== I79_001884 – FAS-associated factor 1 in Cricetulus griseus ==

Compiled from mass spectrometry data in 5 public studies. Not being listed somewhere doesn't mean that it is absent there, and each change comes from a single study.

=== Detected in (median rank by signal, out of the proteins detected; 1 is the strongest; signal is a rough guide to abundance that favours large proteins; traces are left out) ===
* CHO cells  rank 840 of 1200 (1 study)
* CHO-K1 cells  rank 1700 of 4400 (3 studies, 1300 to 1800)
* V79 cells  rank 1400 of 2200 (1 study)
* CHO-K1GS cells  rank 3200 of 4700 (1 study)